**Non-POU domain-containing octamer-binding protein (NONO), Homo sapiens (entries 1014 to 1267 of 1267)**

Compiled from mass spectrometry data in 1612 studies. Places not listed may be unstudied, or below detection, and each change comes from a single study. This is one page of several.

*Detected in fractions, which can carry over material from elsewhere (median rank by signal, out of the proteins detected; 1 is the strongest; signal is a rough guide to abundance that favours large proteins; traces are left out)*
T-47D cells, extracellular vesicles  rank 200 of 690 (1 study)
SW480 cells, culture medium  rank 450 of 3700 (2 studies, 400 to 500)
BxPC-3 cells, culture medium  rank 380 of 2600 (1 study)
SW480 cells, extracellular vesicles  rank 340 of 2000 (1 study)
liver, RIPA-insoluble fraction  rank 300 of 1600 (1 study)
KOPN-8 cells, cell surface  rank 350 of 2100 (1 study)
HEK293F cells, microsomes  rank 450 of 3500 (1 study)
H1975 cells, culture medium  rank 260 of 1200 (1 study)
fetal cortex cerebroids, insoluble extracellular matrix fraction  rank 380 of 2500 (1 study)
neuroblastoma tumoroids, culture medium  rank 270 of 1200 (1 study)
HNSCC cell lines, culture medium  rank 420 of 3000 (1 study)
U937 cells, culture medium  rank 350 of 2100 (1 study)
EBV B lymphoblastoid cells, cell surface  rank 400 of 2700 (1 study)
SUP-B15 cells, cell surface  rank 390 of 2300 (1 study)
AGS cells, extracellular vesicles  rank 300 of 1400 (1 study)
COLO 205 cells, extracellular vesicles  rank 370 of 2100 (1 study)
16HBE14o- cells, microvesicles (Homo sapiens with Mycobacteroides abscessus)  rank 550 of 4500 (1 study)
DiFi cells, extracellular nanoparticles  rank 300 of 1300 (1 study)
SW1573 cells, culture medium  rank 260 of 970 (1 study)
Expi293F cells, extracellular vesicles  rank 440 of 2900 (1 study)
HEK293T cells, culture medium  rank 330 of 1600 (1 study)
fibroblasts, organelles (Homo sapiens with Murine respirovirus)  rank 690 of 6700 (1 study)
HCT116 cells, extracellular vesicles  rank 370 of 1800 (1 study)
HCT116 cells, mitochondria  rank 460 of 2700 (1 study)
hippocampus, lysis buffer extract  rank 580 of 4300 (1 study)
pancreatic ductal adenocarcinoma cells, secretome  rank 500 of 3100 (1 study)
HEK293F cells, cytoplasm  rank 680 of 5700 (1 study)
HIPEC cells, extracellular vesicles (Homo sapiens with Human betaherpesvirus 5)  rank 430 of 2300 (1 study)
HEK293T cells, extracellular vesicles  rank 440 of 2300 (4 studies, 250 to 1200)
hippocampus, RIPA buffer extract  rank 590 of 4200 (1 study)
HEK293F cells, cytosol  rank 490 of 2900 (1 study)
REH cells, cell surface  rank 440 of 2300 (1 study)
RPMI 8226 cells, cell surface  rank 500 of 2900 (2 studies, 400 to 600)
SiHa cells, cytoplasm  rank 440 of 2200 (1 study)
Jurkat cells, SMA-resistant membranes  rank 360 of 1500 (1 study)
OMM2.5 cells, extracellular vesicles  rank 380 of 1600 (1 study)
bronchial epithelial cells, mucus  rank 600 of 4000 (1 study)
vascular smooth muscle cells, extracellular vesicles  rank 590 of 3900 (1 study)
SEM cells, cell surface  rank 460 of 2400 (1 study)
brain microvascular endothelial cells, extracellular vesicles (Homo sapiens with Escherichia coli)  rank 330 of 1200 (1 study)
LoVo cells, extracellular vesicles  rank 440 of 2000 (1 study)
K562 cells, lysosomes  rank 610 of 3700 (1 study)
breast fibroblasts, extracellular vesicles  rank 340 of 1100 (1 study)
Caco-2 cells, membranes  rank 510 of 2600 (1 study)
HT-29 cells, extracellular vesicles  rank 480 of 2300 (1 study)
fibroblasts, mitochondria  rank 490 of 2300 (1 study)
HT-29 cells, culture medium  rank 470 of 2200 (1 study)
HS-5 cells, culture medium  rank 450 of 1900 (1 study)
trophectoderm stem cells, nanovesicles  rank 470 of 2100 (1 study)
MDA-MB-468 cells, culture medium  rank 520 of 2400 (1 study)
HEK293 cells, mitochondria  rank 760 of 5200 (4 studies, 510 to 880)
K562 cells, lysosomal insoluble fraction  rank 630 of 3600 (1 study)
PC-3 cells, extracellular vesicles  rank 630 of 3600 (1 study)
MHCC97L cells, extracellular vesicles  rank 410 of 1500 (1 study)
C-33 A cells, cytoplasm  rank 520 of 2300 (1 study)
SK-N-BE(2)-C cells, plasma membrane  rank 760 of 4900 (1 study)
kidney tubulointerstitium, cellular fraction  rank 490 of 2000 (1 study)
COLO 205 cells, culture medium  rank 520 of 2200 (1 study)
myotubes, culture medium  rank 540 of 2500 (1 study)
Huh7 cells, cytoplasm  rank 830 of 5700 (1 study)
HT-1197 cells, amyloid fraction  rank 420 of 1500 (1 study)
NB-EBC1 cells, plasma membrane  rank 800 of 5000 (1 study)
myeloma plasma cells, cell surface  rank 510 of 2000 (1 study)
TOM-1 cells, cell surface  rank 550 of 2300 (1 study)
HCT116 cells, culture medium  rank 560 of 2400 (1 study)
HIPEC cells, extracellular vesicles  rank 560 of 2200 (1 study)
LS1034 cells, culture medium  rank 900 of 5700 (1 study)
HEK293 cells, cytosol  rank 560 of 2200 (2 studies, 250 to 870)
Caco-2 cells, culture medium  rank 560 of 2200 (1 study)
pancreatic cancer cell lines, cell surface  rank 730 of 3600 (1 study)
MOLM-14 cells, extracellular vesicles  rank 650 of 2800 (1 study)
angular gyrus, sarkosyl-insoluble fraction  rank 1100 of 7500 (1 study)
SK-N-AS cells, plasma membrane  rank 820 of 4400 (1 study)
HEK293T cells, mitochondria  rank 650 of 2700 (1 study)
glomerulus, cellular fraction  rank 610 of 2300 (1 study)
A549 cells, early endosomes (Homo sapiens with Influenza A virus)  rank 1100 of 7400 (1 study)
PANC-1 cells, extracellular vesicles  rank 640 of 2500 (1 study)
iPSC-derived astrocytes, culture medium  rank 720 of 3100 (1 study)
metastatic melanoma tissue, extracellular vesicles  rank 1000 of 6000 (1 study)
NBL-S cells, plasma membrane  rank 910 of 4800 (1 study)
HAP1 cells, mitochondria  rank 700 of 2700 (1 study)
LoVo cells, culture medium  rank 610 of 2100 (1 study)
nasal epithelial cells, mucus  rank 870 of 4000 (1 study)
PANC-1 cells, culture medium  rank 740 of 2800 (1 study)
myoblasts, membranes  rank 760 of 3000 (1 study)
iPSC-derived astrocytes, extracellular vesicles (Homo sapiens with JC polyomavirus)  rank 850 of 3600 (1 study)
MDA-MB-231 cells, cytosol  rank 920 of 4200 (1 study)
LNCaP cells, extracellular vesicles  rank 880 of 3800 (1 study)
retinal pigment epithelium, mitochondria-enriched fraction  rank 930 of 4100 (1 study)
HEK293T cells, lysosomes  rank 770 of 2700 (1 study)
Kelly cells, plasma membrane  rank 860 of 3400 (1 study)
HUVEC, culture medium  rank 830 of 3100 (1 study)
MDA-MB-231 cells, culture medium  rank 770 of 2700 (1 study)
A549 cells, late endosomes (Homo sapiens with Influenza A virus)  rank 1300 of 7200 (1 study)
U2OS cells, mitochondria-enriched membranes  rank 1000 of 3900 (1 study)
colorectal cancer organoids, culture medium  rank 1000 of 3700 (1 study)
IMR-5 cells, plasma membrane  rank 1200 of 4500 (1 study)
neuroblastoma xenograft, plasma membrane  rank 1200 of 4400 (1 study)
PC-3 cells, membranes  rank 1300 of 4600 (1 study)
foreskin fibroblasts, cytoplasm  rank 1500 of 5900 (1 study)

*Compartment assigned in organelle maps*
nucleus  U2OS cells, NCI-H1568 cells, NCI-H1975 cells, NCI-H2009 cells, NCI-H727 cells, MRC-5 cells, liver, HEK293 cells, SGBS adipocytes, SGBS preadipocytes, THP-1 cells, HCT116 cells, CFBE41o- cells

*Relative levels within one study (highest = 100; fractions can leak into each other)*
embryoid bodies 100, induced pluripotent stem cells 72, foreskin fibroblasts 48
RPMI-7951 cells 100, A375 cells 88, SH-4 cells 83, SK-MEL-1 cells 73, down to SK-MEL-3 cells 47
2102Ep cells 100, embryonic stem cells 88, foreskin fibroblasts 46
induced pluripotent stem cells 100, iPSC-derived endothelial cells 31, HUVEC 24
MIA PaCa-2 cells 100, Panc 10.05 cells 98, SW1990 cells 91, AsPC-1 cells 73, down to PANC-1 cells 52
PANC-1 cells 100, PANC-1 and stellate cell co-culture 89, pancreatic stellate cells 27
gastric tumor tissue immune cells 100, gastric tumor tissue 72, gastric tumor stroma 50
fractions of neural stem cells: nucleus 100, whole 29, cytosol 18
fractions of HEK293T cells: whole 100, microsomes 66, REEP5-positive ER membrane vesicles 47
fractions of HEK293T cells: whole 100, microsomes 48, SEC61b-positive ER membrane vesicles 29
fractions of MDA-MB-231 cells: small extracellular vesicles 100, blebbisomes 39, motile vesicles 22, large extracellular vesicles 20

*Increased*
sorted CD14++CD16- classical blood monocytes of adults | ARDS vs healthy control | 1.6x (n=4)
brain microvessels isolated from post-mortem human cortex | development group (neonates and infants) vs children and adults | 1.6x (n=10)
10-week cortical organoids differentiated from human induced pluripotent stem cells vs human induced pluripotent stem cells (UCLiOO017-A-1 line) | cortical organoids (IDMA medium) vs undifferentiated iPSCs | 1.7x (n=3)
embryoid bodies differentiated from human hi12 iPSCs vs human hi12 induced pluripotent stem cells | embryoid bodies vs iPSCs | 1.4x (n=3)
crude chromatin fraction of human HEK293 cells | heat shock vs control | 3.3x (n=3)
crude chromatin fraction of human HEK293 cells | heat shock followed by recovery vs control | 2.9x (n=3)
mitochondria isolated from human HEK293 cells | GTPBP8 knockout vs wild type | 1.6x (n=3)
human HEK293T cells | cPDS vs untreated | 1.5x (n=5)
human HT-29 colorectal adenocarcinoma cells | 25 µM mitragynine (24 h) vs DMSO vehicle | 2.1x (n=5)
human HT-29 colorectal adenocarcinoma cells | 50 µM mitragynine (24 h) vs DMSO vehicle | 2x (n=5)
small extracellular vesicles from the supernatant of human iPSC-derived astrocytes | JC polyomavirus infection (day 14) vs mock infection | 3.8x (n=4)
small extracellular vesicles from the supernatant of human iPSC-derived astrocytes | JC polyomavirus infection (day 21) vs mock infection | 5.2x (n=4)
small extracellular vesicles from the supernatant of human iPSC-derived astrocytes | JC polyomavirus infection (day 28) vs mock infection | 10x (n=4)
human NGN3-inducible iPSC-derived neurons (NGN3m line) differentiated in culture | day 1 vs day 0 of doxycycline-induced NGN3 differentiation | 1.6x (n=3)
human NGN3-inducible iPSC-derived neurons (NGN3m line) differentiated in culture | day 3 vs day 0 of doxycycline-induced NGN3 differentiation | 2x (n=3)
human NGN3-inducible iPSC-derived neurons (NGN3m line) differentiated in culture | day 5 vs day 0 of doxycycline-induced NGN3 differentiation | 2.7x (n=3)
human Ff-I01 iPSCs differentiated into hepatocyte-like cells in 2D culture | day 7 of differentiation vs day 0 iPSCs | 1.8x (n=3)
human Ff-I01 iPSCs differentiated into hepatocyte-like cells in 2D culture | day 9 of differentiation vs day 0 iPSCs | 1.4x (n=3)
human Ff-I01 iPSCs differentiated into hepatocyte-like cells in 2D culture | day 17 of differentiation vs day 0 iPSCs | 1.4x (n=2)
liver tissue from patients with hepatocellular carcinoma | hepatocellular carcinoma tumor vs adjacent non-tumor tissue | 2.8x (n=124)
formalin-fixed paraffin-embedded liver tissue from patients with hepatocellular carcinoma | lymphocyte-rich hepatocellular carcinoma vs adjacent normal tissue | 1.9x (n=13)
RIPA-soluble protein fraction of human liver tissue | severe alcohol-related hepatitis vs healthy liver | 1.5x (n=11)
early-stage non-small cell lung cancer tumours | large cell neuroendocrine carcinoma vs adenocarcinoma | 1.4x (n=10)
human MCF-7 breast cancer cells FACS-sorted from 3D spheroids | co-culture with neural progenitor cells vs spheroids alone | 1.4x (n=4)
extracellular vesicles secreted by human MOLM-14 acute myeloid leukemia cells | 100 nM crenolanib vs DMSO control | 1.4x (n=3)
formalin-fixed paraffin-embedded pancreas tissue from people | acinar cell carcinoma vs normal | 1.7x (n=9)
formalin-fixed paraffin-embedded pancreas tissue from people | pancreatoblastoma vs normal | 2.4x (n=9)
skin biopsies of human volunteers and psoriasis patients | psoriatic lesional skin vs healthy skin | 1.6x (n=5)
formalin-fixed paraffin-embedded testis biopsies from men with azoospermia | Sertoli cell only syndrome vs obstructive azoospermia with normal spermatogenesis | 1.9x (n=9)
culture supernatant of human THP-1 cells | TNF plus cycloheximide (24 h) vs before treatment | 1.8x (n=4)
culture supernatant of human U937 cells | TNF plus Smac mimetic plus IDN-6556 (3 h) vs untreated | 2x (n=4)
culture supernatant of human U937 cells | TNF plus Smac mimetic plus IDN-6556 (7 h) vs untreated | 2.6x (n=4)

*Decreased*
extracellular vesicles isolated from human amniotic fluid | term vs second trimester gestation | 1.8x (n=6)
chronically stimulated human primary CD8+ T cells expanded in culture | TWS119 (7 µmol/L) vs DMSO | 2.6x (n=3)
human cerebral organoids derived from stem cells | day 120 vs day 0 of differentiation | 1.3x (n=4)
human neocortex-derived neuroepithelial stem cell cultures | 120 days of differentiation vs undifferentiated stem cells | 1.7x (n=2)
frontal cortex tissue homogenates from human donors | Alzheimer's disease (Braak 4-6) vs non-demented controls (Braak 0-3) | 1.6x (n=30)
frontal cortex tissue homogenates from human donors | cerebral amyloid angiopathy vs non-demented controls (Braak 0-3) | 1.7x (n=5)
human HEK293T cells | NDUFA8 knockout vs wild type | 1.7x (n=3)
human HEK293T cells | cysteine-free medium vs complete medium (24 h) | 1.8x (n=4)
human induced pluripotent stem cells undergoing hepatogenic differentiation | day 12 of hepatogenic differentiation vs day 0 undifferentiated | 1.9x (n=4)
human induced pluripotent stem cells undergoing hepatogenic differentiation | day 12 of HC3X differentiation vs day 0 undifferentiated | 2.2x (n=4)
human induced pluripotent stem cells undergoing hepatogenic differentiation | day 20 of HC3X differentiation vs day 0 undifferentiated | 2.6x (n=4)
NP-40-insoluble fraction of human IMR90 lung fibroblasts | replicative senescent vs proliferative | 1.5x (n=4)
human iPSC-derived NGN2-induced glial-free excitatory neurons (igNeurons) differentiated from iPSCs | day 40 neurons vs undifferentiated iPSCs | 2.9x (n=3)
human iPSC-derived cardiomyocytes | day 60 vs day 5 of maturation, wild type | 1.9x (n=3)
human iPSC-derived cardiomyocytes | day 60 vs day 5 of maturation, cTnC D65A mutant | 2.7x (n=3)
human iPSC-derived endothelial cells vs human induced pluripotent stem cells | iPSC-derived endothelial cells (day 21) vs undifferentiated iPSCs | 2.7x (n=3)
human induced pluripotent stem cells differentiated into keratinocytes in culture | day 17 of differentiation vs day 0 | 1.8x (n=5)
human KOLF2.1J iPSCs differentiated into neurons in culture | day 28 of neuronal differentiation vs undifferentiated iPSCs | 1.5x (n=5)
NP-40-soluble proteins of human K562 cells | heat shock (0 h recovery) vs mock shock | 1.9x (n=3)
NP-40-soluble proteins of human K562 cells | heat shock (1 h recovery) vs mock shock | 1.5x (n=3)
NP-40-soluble proteins of human K562 cells | heat shock (2 h recovery) vs mock shock | 1.5x (n=3)
NP-40-soluble proteins of human K562 cells | heat shock (3 h recovery) vs mock shock | 1.6x (n=3)
lysosomes isolated by Lyso-IP from human K562 CRISPRi cells (total lysosomal extract) | ATP6V1E1 knockdown vs non-targeting control | 1.6x (n=3)
kidney organoids differentiated from human induced pluripotent stem cells | day 34 vs day 22 of differentiation | 1.6x (n=3)
membrane proteins from human lung adenocarcinoma cell lines | CL1-5 cell line vs CL1-0 cell line | 3.7x (n=3)
airway cells laser-microdissected from human lung tissue sections | fibrotic honeycomb airways vs non-fibrotic control airways | 2x (n=6)
monocyte-derived myeloid cells from healthy human blood donors vs monocytes from healthy human blood donors | M1 macrophages vs monocytes | 1.8x (n=3)
monocyte-derived myeloid cells from healthy human blood donors vs monocytes from healthy human blood donors | M2 macrophages vs monocytes | 1.9x (n=3)
human MDA-MB-231 breast cancer cells | palbociclib (7 days) vs DMSO, in serum-containing medium | 1.6x (n=2)
human MDA-MB-231 breast cancer cells | palbociclib (7 days) vs DMSO, serum-free medium for the last 24 h | 1.5x (n=3)
iPSC-derived neural stem cells from human donors | 3D neurosphere culture vs 2D monolayer culture | 1.3x (n=5)
pancreatic cells differentiated in vitro from human embryonic stem cell line HUES8 | day 59 duct-like organoids vs day 13 pancreatic progenitors | 1.5x (n=3)
human ReNcell neural stem cells differentiated into neurons | day 8 vs day 0 of neuronal induction, 2D culture | 1.4x (n=2)
human ReNcell neural stem cells differentiated into neurons | day 18 vs day 0 of neuronal induction, 2D culture | 1.6x (n=2)
human RPE1 cells arrested in G1 with palbociclib | palbociclib 6 days vs 2 days | 1.3x (n=3)
DNA-cross-linked proteins purified (PxP) from human RPE1 cells | 6 h recovery vs no recovery after 1.75 mM formaldehyde, wild type | 2.8x (n=3)
DNA-cross-linked proteins purified (PxP) from human RPE1 cells | 6 h recovery vs no recovery after 1.75 mM formaldehyde, CSB knockout | 2.8x (n=3)
PMA-differentiated human THP-1 macrophages vs human THP-1 cells | PMA-differentiated M0 macrophages vs undifferentiated THP-1 monocytes | 1.6x (n=3)
decalcified lumbar vertebral cancellous bone from human cadavers | osteoblastic vs osteolytic prostate cancer bone metastasis | 1.7x (n=14)
human WI-38 fibroblast cells | aging vs control | 2.3x

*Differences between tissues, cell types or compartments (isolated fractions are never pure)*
Homo sapiens | embryonal carcinoma cells vs foreskin fibroblasts | 2.2x higher (n=3)
Homo sapiens | primary adipocytes vs stromal vascular fraction | 2x lower (n=7)
Homo sapiens CD4+ T cells | nucleus vs cytosol, resting cells | 6x higher (n=3)
Homo sapiens cultured cells | nucleus vs cytoplasm in mock-infected cells | 28x higher (n=4)
conditioned medium of human DiFi colorectal cancer cells | supermeres vs extracellular vesicle pellet, 2D culture | 2.2x lower (n=3)
Homo sapiens | embryonic stem cells vs foreskin fibroblasts | 1.9x higher (n=3)
Homo sapiens | fibroblasts vs iPSCs | 1.5x lower (n=3)
Homo sapiens | foreskin fibroblasts vs H9 embryonic stem cells | 1.4x lower (n=3)
Homo sapiens | foreskin fibroblasts vs HS980 embryonic stem cells | 1.7x lower (n=3)
Homo sapiens foreskin fibroblasts | nuclear vs cytoplasmic fraction, mock-infected | 64x higher (n=3)
Homo sapiens hCMEC/D3 cells | plasma membrane vs crude membrane in hCMEC/D3 cells | 1.7x lower (n=3)
Homo sapiens HEK293F cells | nuclear fraction vs cytoplasmic fraction | 23x higher (n=4)
human HEK293T cells expressing cleavable epitope-tagged REEP5 | microsomes vs cell lysate | 1.6x lower (n=3)
human HEK293T cells expressing cleavable epitope-tagged SEC61b | microsomes vs cell lysate | 2.3x lower (n=3)
Homo sapiens | HUVECs vs iPSCs | 3.5x lower (n=3)
Homo sapiens iPSC-derived cortical neurons | neurites vs somata, wild-type ZNF804A | 2.4x lower (n=5)
extracellular vesicles from conditioned medium of human Jurkat cells | 30,000 g pellet vs 10,000 g pellet | 1.7x lower (n=3)
extracellular vesicles from conditioned medium of human Jurkat cells | 100,000 g pellet vs 10,000 g pellet | 2.1x lower (n=3)
sorted cells of the IDH1-mutant astrocytoma-derived line LGG275 after growth factor withdrawal | CD44-negative GLAST-negative oligodendrocyte-like cells vs CD44-positive GLAST-positive astrocyte-like cells | 1.7x higher (n=3)
extracellular vesicles from human MDA-MB-231 breast cancer cells | MoVes vs small EVs | 4.4x lower (n=3)
human neural stem cells | nucleus vs whole cell input | 3x higher (n=4)
human neural stem cells | nucleus vs cytosol | 5.1x higher (n=4)
Homo sapiens | stroma vs tumor epithelium | 2x lower (n=15)
Homo sapiens | PC3 vs 22RV1 cells, both vehicle controls in full medium | 1.9x higher (n=2)
Homo sapiens | tumor cell compartment vs stroma compartment, primary tumor | 2.5x higher (n=12)
human SW480 colorectal cancer cells | large extracellular vesicles vs cell lysate | 520x lower (n=3)
human SW480 colorectal cancer cells | small membrane-bound remnants vs cell lysate | 60x lower (n=3)
human SW620 colorectal cancer cells | small extracellular vesicles vs cell lysate | 390x lower (n=3)
human SW620 colorectal cancer cells | large extracellular vesicles vs cell lysate | 570x lower (n=3)
human SW620 colorectal cancer cells | small membrane-bound remnants vs cell lysate | 58x lower (n=3)
Homo sapiens | whole adipose tissue vs stromal vascular fraction | 1.9x lower (n=7)

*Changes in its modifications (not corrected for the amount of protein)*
K198 ubiquitination (GlyGly-Lys) (Q15233): human A549-ACE2 cells | SARS-CoV-2 infection (24 h) vs mock | 1.8x higher (n=4)
K243 ubiquitination (GlyGly-Lys) (Q15233): human A549-ACE2 cells | SARS-CoV-2 infection (24 h) vs mock | 3x higher (n=4)
K279 ubiquitination (GlyGly-Lys) (Q15233): human A549-ACE2 cells | SARS-CoV-2 infection (24 h) vs mock | 1.9x higher (n=4)
K467 acetylation (Q15233): human HAP1 cells | MS-275 (3 µM, 6 h) vs untreated | 1.4x higher (n=3)
K467 acetylation (Q15233): human HAP1 cells | MS-275 (3 µM, 24 h) vs untreated | 1.9x higher (n=3)
K467 acetylation (Q15233): human JJN3 multiple myeloma cells | KANSL2 knockout vs wild type | 1.3x higher (n=4)
K5 ubiquitination (GlyGly-Lys) (Q15233): human A549-ACE2 cells | SARS-CoV-2 infection (24 h) vs mock | 1.9x lower (n=4)
K68 acetylation (Q15233): human JJN3 multiple myeloma cells | KANSL2 knockout vs wild type | 1.5x lower (n=4)
S147 phosphorylation (Q15233): human MM.1S multiple myeloma cells | 18 nM carfilzomib (24 h) vs DMSO | 12x higher (n=3)
S149 phosphorylation (Q15233): human MM.1S multiple myeloma cells | 18 nM carfilzomib (24 h) vs DMSO | 12x higher (n=3)
S209 phosphorylation (Q15233): human pancreatic ductal adenocarcinoma cells | copanlisib (24 h) vs vehicle control (24 h) | 2x higher (n=3)
S209 phosphorylation (Q15233): human pancreatic ductal adenocarcinoma cells | copanlisib plus subasumstat (24 h) vs vehicle control (24 h) | 1.8x higher (n=3)
S212 phosphorylation (Q15233): human pancreatic ductal adenocarcinoma cells | copanlisib (24 h) vs vehicle control (24 h) | 2.2x higher (n=3)
S212 phosphorylation (Q15233): human pancreatic ductal adenocarcinoma cells | copanlisib plus subasumstat (24 h) vs vehicle control (24 h) | 2.1x higher (n=3)
S262 phosphorylation (Q15233): human RPE1 epithelial cells | DYRK1B-SFB overexpression (doxycycline, 36 h) vs DYRK1B control line | 1.4x higher (n=2)
T15 phosphorylation (Q15233): human BL-2 Burkitt lymphoma cells | 30 min anti-IgM stimulation vs unstimulated, both with DMSO solvent | 2.2x lower (n=2)
T15 phosphorylation (Q15233): human NCI-H358 lung cancer cells | MRTX1257 (24 h) vs DMSO | 2.7x lower (n=4)
T15 phosphorylation (Q15233): human MIA PaCa-2 pancreatic cancer cells | MRTX1257 (24 h) vs DMSO | 3.3x lower (n=4)
T15 phosphorylation (Q15233): human PANC-1 pancreatic carcinoma cells | vvDD-IL2 vaccinia virus infection vs mock | 1.5x lower (n=4)
T410 phosphorylation (Q15233): human ML-1 cells | 10% serum (10 min) vs untreated | 74x lower (n=4)
T428 phosphorylation (Q15233): human NCI-H358 lung cancer cells | MRTX1257 (24 h) vs DMSO | 1.6x higher (n=4)
T428 phosphorylation (Q15233): differentiated human SGBS adipocytes at day 12 | 2 µM rosiglitazone vs solvent control | 2.1x higher (n=4)
T450 phosphorylation (Q15233): human 5637 bladder cancer cells | hypoxia and glucose deprivation vs normoxia and glucose-replete | 3x lower (n=3)
T450 phosphorylation (Q15233): human A549-ACE2 cells | SARS-CoV-2 infection (24 h) vs mock | 1.5x lower (n=3)
T450 phosphorylation (Q15233): human BE(2)-C MYCN-amplified neuroblastoma cells | vincristine vs untreated | 3.2x higher (n=3)
T450 phosphorylation (Q15233): human HCT116 cells | Salmonella infection (30 min) vs uninfected | 1.7x lower (n=3)
T450 phosphorylation (Q15233): human HCT116 cells | Salmonella infection (2 h) vs uninfected | 2.2x lower (n=3)
T450 phosphorylation (Q15233): human OVCAR5 ovarian cancer cells | cisplatin for 24 h vs untreated, V5 control cells | 2x lower (n=4)
T450 phosphorylation (Q15233): human OVCAR5 ovarian cancer cells | cisplatin for 24 h vs untreated, V5-CT45 cells | 2.2x lower (n=4)
T450 phosphorylation (Q15233): human PANC-1 pancreatic carcinoma cells | vvDD-IL2 vaccinia virus infection vs mock | 1.3x lower (n=4)
T450 phosphorylation (Q15233): human RPE1 epithelial cells | DYRK1B-SFB overexpression (doxycycline, 36 h) vs DYRK1B control line | 2.1x lower (n=2)
T450 phosphorylation (Q15233): human RPE-1 retinal pigment epithelial cells | DYRK1A(WT)-SFB overexpression vs parental | 1.9x lower (n=4)
T450 phosphorylation (Q15233): human RPE-1 retinal pigment epithelial cells | kinase-dead DYRK1A(K188R)-SFB vs wild-type DYRK1A-SFB overexpression | 1.9x higher (n=4)
T450 phosphorylation (Q15233): human skin-derived mast cells cultured from skin | SCF (8 min) vs untreated | 2.4x higher (n=3)
T450 phosphorylation (Q15233): human SW-480 colorectal adenocarcinoma cells | LB-100 (4 µM, 12 h) vs untreated | 2x higher (n=4)
T450 phosphorylation (Q15233): human U251 glioblastoma cells | 10 µM ALGERNON (72 h) vs untreated | 2.1x higher (n=4)
T450 phosphorylation (Q15233): human U2OS osteosarcoma cells | ionizing irradiation vs untreated, urea lysis | 2x lower (n=3)
T450 phosphorylation (Q15233): human U2OS osteosarcoma cells | ionizing irradiation vs untreated, RNA-Bee lysis | 1.9x lower (n=3)
Y265 phosphorylation (Q15233): human SW620 colorectal carcinoma cells | regorafenib, selumetinib, vemurafenib and GDC-0994 combination vs vehicle | 1.8x higher (n=2)